Title: TG 18:0_18:1_24:0

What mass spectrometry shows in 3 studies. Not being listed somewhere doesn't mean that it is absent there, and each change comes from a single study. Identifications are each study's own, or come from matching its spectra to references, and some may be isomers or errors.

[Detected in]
Abram cells (Canis lupus familiaris): 1 study
Angus cells (Canis lupus familiaris): 1 study
C2 cells (Canis lupus familiaris): 1 study
CMT12 cells (Canis lupus familiaris): 1 study
CMT27 cells (Canis lupus familiaris): 1 study
D17 cells (Canis lupus familiaris): 1 study
Gracie cells (Canis lupus familiaris): 1 study
Tyler1 cells (Canis lupus familiaris): 1 study
liver (Mus musculus): 1 study
blood plasma (Mus musculus): 1 study
pancreatic tumor cancer cells (Mus musculus): 1 study